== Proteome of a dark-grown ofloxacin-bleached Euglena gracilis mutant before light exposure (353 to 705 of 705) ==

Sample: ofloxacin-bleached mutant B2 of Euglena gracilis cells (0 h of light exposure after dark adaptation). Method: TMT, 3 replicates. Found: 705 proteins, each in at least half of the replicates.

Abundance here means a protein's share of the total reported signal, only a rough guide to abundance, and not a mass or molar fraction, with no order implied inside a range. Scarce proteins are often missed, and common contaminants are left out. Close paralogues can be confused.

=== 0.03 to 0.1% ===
  A0A1L3A3J9 (Delta-aminolevulinic acid dehydratase) from Euglena gracilis
  A0A1L3A3V4 (Coproporphyrinogen oxidase) from Euglena gracilis
  A0A1L3A403 (Uroporphyrinogen decarboxylase) from Euglena gracilis
  A4QPI3 (Chloroplast light-harvesting complex II protein Lhcbm6) from Euglena gracilis
  atpA (ATP synthase subunit alpha, chloroplastic) from Euglena gracilis
  crtB (Phytoene synthase) from Euglena gracilis
  crtE (Geranylgeranyl pyrophosphate synthase) from Euglena gracilis
  D7PN08 (Fatty acyl-CoA reductase) from Euglena gracilis
  EGYM00163_15192 (GDP-mannose 4,6-dehydratase)
  EGYM00163_15427 (Serine/threonine-protein phosphatase 5)
  EGYM00163_15742 (Eukaryotic translation initiation factor 3 subunit I)
  EGYM00163_16376 (Peptidyl-prolyl cis-trans isomerase)
  EGYM00163_17944 (Uncharacterized protein)
  EGYM00163_18030 (Protein kinase domain-containing protein)
  EGYM00163_18365 (Electron transfer flavoprotein subunit alpha)
  EGYM00163_18466 (SWIRM domain-containing protein)
  EGYM00163_18766 (Carn_acyltransf domain-containing protein)
  EGYM00163_19511 (Prefoldin subunit 3)
  EGYM00163_2120 (Uncharacterized protein)
  EGYM00163_21259 (Uncharacterized protein)
  EGYM00163_21710 (Uncharacterized protein)
  EGYM00163_21803 (Uncharacterized protein)
  EGYM00163_22839 (Uncharacterized protein)
  EGYM00163_23068 (Ribosomal_S13_N domain-containing protein)
  EGYM00163_23896 (Uncharacterized protein)
  EGYM00163_23988 (Electron transfer flavoprotein-ubiquinone oxidoreductase)
  EGYM00163_24256 (Uncharacterized protein)
  EGYM00163_25444 (Proteasome subunit alpha type)
  EGYM00163_25509 (Uncharacterized protein)
  EGYM00163_26587 (Uncharacterized protein)
  EGYM00163_26877 (Aldo_ket_red domain-containing protein)
  EGYM00163_26951 (Mitogen-activated protein kinase)
  EGYM00163_27093 (Uncharacterized protein)
  EGYM00163_28473 (Uncharacterized protein)
  EGYM00163_28478 (Glucose-6-phosphate isomerase)
  EGYM00163_29145 (Uncharacterized protein)
  EGYM00163_29639 (Uncharacterized protein)
  EGYM00163_29669 (Threonyl-tRNA synthetase)
  EGYM00163_29734 (Uncharacterized protein)
  EGYM00163_29856 (Endo-1,3(4)-beta-glucanase)
  EGYM00163_29858 (Uncharacterized protein)
  EGYM00163_30401 (BBS1 domain-containing protein)
  EGYM00163_30406 (Histidinol dehydrogenase)
  EGYM00163_30533 (Kinesin motor domain-containing protein)
  EGYM00163_30751 (CCR4-NOT transcription complex subunit 11)
  EGYM00163_30801 (ANK_REP_REGION domain-containing protein)
  EGYM00163_30900 (Uncharacterized protein)
  EGYM00163_30925 (Uncharacterized protein)
  EGYM00163_31262 (Uncharacterized protein)
  EGYM00163_31305 (Uncharacterized protein)
  EGYM00163_31823 (Fe-S_biosyn domain-containing protein)
  EGYM00163_33538 (BBSome complex member BBS5)
  EGYM00163_33705 (Acetyl-CoA carboxylase)
  EGYM00163_34428 (Thioredoxin domain-containing protein)
  EGYM00163_34737 (Uncharacterized protein)
  EGYM00163_34957 (AMPKBI domain-containing protein)
  EGYM00163_3521 (SOR_SNZ domain-containing protein)
  EGYM00163_35692 (S4 RNA-binding domain-containing protein)
  EGYM00163_35698 (Magnesium chelatase)
  EGYM00163_36271 (Uncharacterized protein)
  EGYM00163_36627 (Uncharacterized protein)
  EGYM00163_37407 (UBA_e1_C domain-containing protein)
  EGYM00163_37800 (Leucine zipper transcription factor-like protein 1)
  EGYM00163_41006 (Uncharacterized protein)
  EGYM00163_41411 (E1 ubiquitin-activating enzyme)
  EGYM00163_41504 (Autophagy-related protein)
  EGYM00163_42158 (AAA domain-containing protein)
  EGYM00163_42346 (Uncharacterized protein)
  EGYM00163_42376 (Ras-related protein Rab)
  EGYM00163_42535
  EGYM00163_44289 (Uncharacterized protein)
  EGYM00163_444 (5-aminoimidazole-4-carboxamide ribonucleotide formyltransferase)
  EGYM00163_45403 (V-type proton ATPase subunit a)
  EGYM00163_45547 (Protein kinase domain-containing protein)
  EGYM00163_46041 (Carrier domain-containing protein)
  EGYM00163_46187 (Uncharacterized protein)
  EGYM00163_47322 (Uncharacterized protein)
  EGYM00163_47829 (Phosphodiesterase)
  EGYM00163_48605 (Uncharacterized protein)
  EGYM00163_48840 (Uncharacterized protein)
  EGYM00163_49100 (Uncharacterized protein)
  EGYM00163_49164 (Uncharacterized protein)
  EGYM00163_49334 (Protein kinase domain-containing protein)
  EGYM00163_50213 (PFK domain-containing protein)
  EGYM00163_50283 (t-SNARE coiled-coil homology domain-containing protein)
  EGYM00163_50288 (Acetyl-coenzyme A synthetase)
  EGYM00163_50306 (COP9 signalosome complex subunit 4)
  EGYM00163_50331 (Uncharacterized protein)
  EGYM00163_50556 (Uncharacterized protein)
  EGYM00163_50667 (Phosphoglycerate mutase)
  EGYM00163_50789 (Uncharacterized protein)
  EGYM00163_50911 (Proteasome subunit alpha type)
  EGYM00163_50938 (Uncharacterized protein)
  EGYM00163_51427 (Uncharacterized protein)
  EGYM00163_52306 (Chorismate synthase)
  EGYM00163_52472 (Ribosomal_L7Ae domain-containing protein)
  EGYM00163_5428 (Uncharacterized protein)
  EGYM00163_7017 (PROTEASOME_ALPHA_1 domain-containing protein)
  EGYM00163_9710 (TIP120 domain-containing protein)
  EGYM00392_10430 (MI domain-containing protein)
  EGYM00392_11472 (Uncharacterized protein)
  EGYM00392_12785 (Uncharacterized protein)
  EGYM00392_1305 (Leucyl-tRNA synthetase)
  EGYM00392_13705 (Homoaconitase, mitochondrial)
  EGYM00392_15080 (Ornithine aminotransferase)
  EGYM00392_15507 (Magnesium-protoporphyrin IX monomethyl ester (oxidative) cyclase)
  EGYM00392_15902 (MPN domain-containing protein)
  EGYM00392_15907 (Uncharacterized protein)
  EGYM00392_16477 (Uncharacterized protein)
  EGYM00392_16643 (Uncharacterized protein)
  EGYM00392_17242 (Histidine--tRNA ligase)
  EGYM00392_1816 (UDP-glucose 6-dehydrogenase)
  EGYM00392_19302 (Obg-like ATPase 1)
  EGYM00392_20716 (Uncharacterized protein)
  EGYM00392_21543 (MHD domain-containing protein)
  EGYM00392_22380 (Calponin-homology (CH) domain-containing protein)
  EGYM00392_22692 (Serine/threonine-protein phosphatase)
  EGYM00392_23026 (Uncharacterized protein)
  EGYM00392_23419 (Uncharacterized protein)
  EGYM00392_24148 (SRP54 domain-containing protein)
  EGYM00392_24821 (MIF4G domain-containing protein)
  EGYM00392_25467 (GDP-L-fucose synthase)
  EGYM00392_26328 (40S ribosomal protein S26)
  EGYM00392_27222 (Isocitrate dehydrogenase)
  EGYM00392_27433 (Tr-type G domain-containing protein)
  EGYM00392_27928 (Serine/threonine-protein phosphatase)
  EGYM00392_2865 (Tr-type G domain-containing protein)
  EGYM00392_29706 (Uncharacterized protein)
  EGYM00392_29963 (Serine hydroxymethyltransferase)
  EGYM00392_30377 (Prohibitin)
  EGYM00392_3087 (Ribosomal_L2_C domain-containing protein)
  EGYM00392_313 (CTP synthase)
  EGYM00392_31538 (TPR_REGION domain-containing protein)
  EGYM00392_31933 (Uncharacterized protein)
  EGYM00392_32693 (RRM_1 domain-containing protein)
  EGYM00392_35218 (SF3b1 domain-containing protein)
  EGYM00392_3539 (Protein kinase domain-containing protein)
  EGYM00392_35582 (Uncharacterized protein)
  EGYM00392_36387 (XPGN domain-containing protein)
  EGYM00392_3646 (Uncharacterized protein)
  EGYM00392_36873 (Fumarate hydratase)
  EGYM00392_38983 (Nucleolar GTP-binding protein 1)
  EGYM00392_39314 (Uncharacterized protein)
  EGYM00392_39743 (WD_REPEATS_REGION domain-containing protein)
  EGYM00392_4201 (Uncharacterized protein)
  EGYM00392_42885 (Complex1_30kDa domain-containing protein)
  EGYM00392_43241 (Uncharacterized protein)
  EGYM00392_4449 (Adenosylhomocysteinase)
  EGYM00392_4476 (ELFV_dehydrog_N domain-containing protein)
  EGYM00392_45663 (Uncharacterized protein)
  EGYM00392_46323 (NAD(P)-bd_dom domain-containing protein)
  EGYM00392_48774 (Serine O-acetyltransferase)
  EGYM00392_49616 (Uncharacterized protein)
  EGYM00392_5134 (Nop domain-containing protein)
  EGYM00392_51783 (4Fe-4S His(Cys)3-ligated-type domain-containing protein)
  EGYM00392_53755 (Ribosomal_L30 domain-containing protein)
  EGYM00392_54297 (SKIP_SNW domain-containing protein)
  EGYM00392_5772 (Uncharacterized protein)
  EGYM00392_6702 (Uncharacterized protein)
  EGYM00392_7177 (RRM domain-containing protein)
  EGYM00392_7181 (Methionyl-tRNA synthetase)
  EGYM00392_7938 (Uncharacterized protein)
  EGYM00392_917 (Glucose-6-phosphate 1-dehydrogenase)
  L-GalLDH (L-galactono-1,4-lactone dehydrogenase) from Euglena gracilis
  Lhca11 (Chloroplast light-harvesting complex I protein) from Euglena gracilis
  Lhca9 (Chloroplast light-harvesting complex I protein) from Euglena gracilis
  ntr1 (Thioredoxin reductase) from Euglena gracilis
  petA (Cytochrome f, chloroplastic) from Euglena gracilis
  psbA (Photosystem II protein D1) from Euglena gracilis
  rpl14 (Large ribosomal subunit protein uL14c) from Euglena gracilis
  rpl2 (Large ribosomal subunit protein uL2c) from Euglena gracilis
  rpl20 (50S ribosomal protein L20, chloroplastic) from Euglena gracilis
  rpl5 (Large ribosomal subunit protein uL5c) from Euglena gracilis
  S5CH27 (cAMP-dependent protein kinase dimerization/docking domain) from Euglena gracilis
  WSD3 (Diacylglycerol O-acyltransferase) from Euglena gracilis

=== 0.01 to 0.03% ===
  A0A0S3ITZ0 (Glyceraldehyde-3-phosphate dehydrogenase) from Lepocinclis tripteris
  A0A142D9X6 (Ornithine transcarbamylase) from Euglena gracilis
  A0A1L3A3K8 (Delta-aminolevulinic acid dehydratase) from Euglena gracilis
  A0A1L3A3P7 (Protoporphyrinogen oxidase) from Euglena gracilis
  A0A1L3A3Y5 (Plastid uroporphyrinogen decarboxylase isoform 1) from Euglena gracilis
  A4QPH7 (Chloroplast light-harvesting protein CP29 Lhcb4) from Euglena gracilis
  A4QPH9 (Chloroplast light-harvesting complex II protein Lhcbm3) from Euglena gracilis
  A4QPI2 (Chloroplast light-harvesting complex II protein Lhcbm5) from Euglena gracilis
  atpF (ATP synthase subunit b, chloroplastic) from Euglena gracilis
  B5AEK8 (Calcium/calmodulin dependent protein kinase II) from Euglena gracilis
  CoI (Cytochrome c oxidase subunit 1) from Euglena gracilis
  EFD2 (Delta-8 fatty acid desaturase) from Euglena gracilis
  EGYM00163_1387 (Protein kinase domain-containing protein)
  EGYM00163_15148 (Proteasome subunit beta)
  EGYM00163_15642 (EF-hand domain-containing protein)
  EGYM00163_18240 (Uncharacterized protein)
  EGYM00163_18311 (TPR_REGION domain-containing protein)
  EGYM00163_18416 (Arf-GAP domain-containing protein)
  EGYM00163_19018 (WWE domain-containing protein)
  EGYM00163_19876 (Importin N-terminal domain-containing protein)
  EGYM00163_20569 (Uncharacterized protein)
  EGYM00163_20958 (ABC transporter domain-containing protein)
  EGYM00163_23954 (Uncharacterized protein)
  EGYM00163_24914 (N-acetyltransferase domain-containing protein)
  EGYM00163_25506 (PPM-type phosphatase domain-containing protein)
  EGYM00163_25858 (Threonine synthase)
  EGYM00163_26099 (Uncharacterized protein)
  EGYM00163_26336 (Importin N-terminal domain-containing protein)
  EGYM00163_26450 (Guanine nucleotide-binding protein subunit beta-like protein)
  EGYM00163_26867 (Uncharacterized protein)
  EGYM00163_27290 (Vac14_Fig4_bd domain-containing protein)
  EGYM00163_27845 (Uncharacterized protein)
  EGYM00163_28036 (Nop domain-containing protein)
  EGYM00163_28409 (Uncharacterized protein)
  EGYM00163_28642 (Importin N-terminal domain-containing protein)
  EGYM00163_28644 (PUM-HD domain-containing protein)
  EGYM00163_3017 (Vacuolar protein sorting-associated protein 29)
  EGYM00163_30723 (CoA_binding domain-containing protein)
  EGYM00163_32551 (Uncharacterized protein)
  EGYM00163_32718 (Uncharacterized protein)
  EGYM00163_33072 (SMC hinge domain-containing protein)
  EGYM00163_33957 (Lipoyl synthase)
  EGYM00163_33971 (Nucleolar GTP-binding protein 2)
  EGYM00163_34216 (Uncharacterized protein)
  EGYM00163_35690 (T-complex protein 1 subunit gamma)
  EGYM00163_36074 (Uncharacterized protein)
  EGYM00163_36102 (Uncharacterized protein)
  EGYM00163_37286 (Coronin)
  EGYM00163_37926 (Dynamin-type G domain-containing protein)
  EGYM00163_38249 (CCT-beta)
  EGYM00163_38330 (Aspartate-semialdehyde dehydrogenase)
  EGYM00163_39609 (Myosin motor domain-containing protein)
  EGYM00163_40195 (PDZ domain-containing protein)
  EGYM00163_41578 (Pyrophosphate--fructose 6-phosphate 1-phosphotransferase)
  EGYM00163_41590 (Uncharacterized protein)
  EGYM00163_42103 (Uncharacterized protein)
  EGYM00163_42447 (Ribosome biogenesis regulatory protein)
  EGYM00163_42530 (PCI domain-containing protein)
  EGYM00163_42906 (Enoyl-CoA hydratase)
  EGYM00163_43685 (Uncharacterized protein)
  EGYM00163_43693 (Uncharacterized protein)
  EGYM00163_44379 (AAA domain-containing protein)
  EGYM00163_45806 (Transmembrane 9 superfamily member)
  EGYM00163_45820 (Kinesin-like protein)
  EGYM00163_45861 (Uncharacterized protein)
  EGYM00163_46577 (Uncharacterized protein)
  EGYM00163_46913 (Ribosomal_L2_C domain-containing protein)
  EGYM00163_48493 (GFO_IDH_MocA domain-containing protein)
  EGYM00163_48584 (Uncharacterized protein)
  EGYM00163_48700 (Kinesin motor domain-containing protein)
  EGYM00163_48740 (Kinesin motor domain-containing protein)
  EGYM00163_49053 (3Beta_HSD domain-containing protein)
  EGYM00163_49146 (Importin N-terminal domain-containing protein)
  EGYM00163_49205 (Uncharacterized protein)
  EGYM00163_49524 (Uncharacterized protein)
  EGYM00163_49714 (Glucose-6-phosphate isomerase)
  EGYM00163_49733 (Uncharacterized protein)
  EGYM00163_49858 (HMG_CoA_synt_N domain-containing protein)
  EGYM00163_50240 (AIR synthase)
  EGYM00163_50304 (Uncharacterized protein)
  EGYM00163_50611 (COP9 signalosome complex subunit 2)
  EGYM00163_50994 (Uncharacterized protein)
  EGYM00163_586 (TPR_REGION domain-containing protein)
  EGYM00163_8377 (HTH cro/C1-type domain-containing protein)
  EGYM00392_1062 (Uncharacterized protein)
  EGYM00392_11560 (Uncharacterized protein)
  EGYM00392_1300 (AP complex subunit sigma)
  EGYM00392_16338 (3'-phosphate/5'-hydroxy nucleic acid ligase)
  EGYM00392_16402 (Uncharacterized protein)
  EGYM00392_17478 (Uncharacterized protein)
  EGYM00392_17863 (Uncharacterized protein)
  EGYM00392_18052 (PHB domain-containing protein)
  EGYM00392_18559 (Uncharacterized protein)
  EGYM00392_18697 (Stress response protein NST1)
  EGYM00392_201 (PROTEASOME_ALPHA_1 domain-containing protein)
  EGYM00392_20603 (NFACT-R_1 domain-containing protein)
  EGYM00392_24347 (Peptide-methionine (R)-S-oxide reductase)
  EGYM00392_26643 (AP complex subunit beta)
  EGYM00392_28242 (Uncharacterized protein)
  EGYM00392_28511 (Dihydroorotase)
  EGYM00392_29972 (4Fe-4S ferredoxin-type domain-containing protein)
  EGYM00392_30162 (ATPase_AAA_core domain-containing protein)
  EGYM00392_30291 (Uncharacterized protein)
  EGYM00392_30586 (Uncharacterized protein)
  EGYM00392_3203 (Uncharacterized protein)
  EGYM00392_34288 (TPR_REGION domain-containing protein)
  EGYM00392_34948 (40S ribosomal protein S6)
  EGYM00392_35084 (Guanine nucleotide-binding protein subunit beta-like protein)
  EGYM00392_35411 (Uncharacterized protein)
  EGYM00392_39809 (Uncharacterized protein)
  EGYM00392_41771 (TPT domain-containing protein)
  EGYM00392_42213 (RRM domain-containing protein)
  EGYM00392_42467 (Protein kinase domain-containing protein)
  EGYM00392_44446 (5-methyltetrahydrofolate--homocysteine methyltransferase)
  EGYM00392_4625 (Phosphoribosyl-AMP cyclohydrolase)
  EGYM00392_47 (Epimerase domain-containing protein)
  EGYM00392_48276 (Uncharacterized protein)
  EGYM00392_49891 (Uncharacterized protein)
  EGYM00392_51324 (S1 motif domain-containing protein)
  EGYM00392_51471 (PUM-HD domain-containing protein)
  EGYM00392_52139 (Proteasome subunit beta)
  EGYM00392_5256 (Protochlorophyllide reductase)
  EGYM00392_52612 (T-complex protein 1 subunit delta)
  EGYM00392_54207 (Methyltransferase)
  EGYM00392_54668 (5-aminoimidazole-4-carboxamide ribonucleotide formyltransferase)
  EGYM00392_56138 (Tr-type G domain-containing protein)
  EGYM00392_56210 (Uncharacterized protein)
  EGYM00392_577 (UTP--glucose-1-phosphate uridylyltransferase)
  EGYM00392_767 (Protein kinase domain-containing protein)
  EGYM00392_8583 (Protein kinase domain-containing protein)
  F5BT23 (Protoporphyrinogen oxidase) from Euglena gracilis
  GPRLE1 (G-protein-coupled-receptor) from Euglena gracilis
  Lhca4 (Chloroplast light-harvesting complex I protein) from Euglena gracilis
  Lhca7 (Chloroplast light-harvesting complex I protein) from Euglena gracilis
  Lhcbm10 (Chloroplast light-harvesting complex II protein) from Euglena gracilis
  P36177 (Translation initiation factor IF-3, chloroplastic) from Euglena gracilis
  P51597 (GTP cyclohydrolase 1) from Euglena gracilis
  petB (Cytochrome b6) from Euglena gracilis
  psbB (Photosystem II CP47 reaction center protein) from Euglena gracilis
  psbE (Cytochrome b559 subunit alpha) from Euglena gracilis
  psbW (PSII 6.1 kDa protein) from Euglena gracilis
  rps19 (30S ribosomal protein S19, chloroplastic) from Euglena gracilis
  rps4 (30S ribosomal protein S4, chloroplastic) from Euglena gracilis
  rps7 (30S ribosomal protein S7, chloroplastic) from Euglena gracilis
  rps9 (30S ribosomal protein S9, chloroplastic) from Euglena gracilis
  trpD (Multifunctional tryptophan-synthesizing enzyme) from Euglena gracilis
  WSD5 (Diacylglycerol O-acyltransferase) from Euglena gracilis

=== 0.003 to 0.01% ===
  atpE (ATP synthase epsilon chain, chloroplastic) from Euglena gracilis
  EGYM00163_12820 (Uncharacterized protein)
  EGYM00163_21455 (Guanine nucleotide-binding protein subunit beta-like protein)
  EGYM00163_3079 (Protein kinase domain-containing protein)
  EGYM00163_31018 (AP-2 complex subunit alpha)
  EGYM00163_34114 (Uncharacterized protein)
  EGYM00163_38233 (ATPase_AAA_core domain-containing protein)
  EGYM00163_40085 (Uncharacterized protein)
  EGYM00163_41699 (CCT-alpha)
  EGYM00163_42930 (Uncharacterized protein)
  EGYM00163_43721 (Uncharacterized protein)
  EGYM00163_43812 (Uncharacterized protein)
  EGYM00163_45865 (Uncharacterized protein)
  EGYM00163_46911 (GAS domain-containing protein)
  EGYM00163_47018 (Aminopeptidase N)
  EGYM00163_4878 (Kinesin-like protein)
  EGYM00392_10476 (CCT-eta)
  EGYM00392_11435 (Protein kinase domain-containing protein)
  EGYM00392_19542 (Protein-synthesizing GTPase)
  EGYM00392_22878 (NmrA domain-containing protein)
  EGYM00392_28165 (TPR_REGION domain-containing protein)
  EGYM00392_29184 (Uncharacterized protein)
  EGYM00392_36415 (Tr-type G domain-containing protein)
  EGYM00392_37431 (Ribosome production factor 2 homolog)
  EGYM00392_5929 (Pribosyltran_N domain-containing protein)
  EGYM00392_6427 (Kinesin-like protein)
  GSL1 (Beta-1,3-glucan synthase) from Euglena gracilis
  psaA (Photosystem I P700 chlorophyll a apoprotein A1) from Euglena gracilis
  rpl22 (Large ribosomal subunit protein uL22c) from Euglena gracilis

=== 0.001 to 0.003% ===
  ALAS (5-aminolevulinate synthase) from Euglena gracilis
  EGYM00163_21276 (Ras-related protein Rab-21) from Eutreptiella gymnastica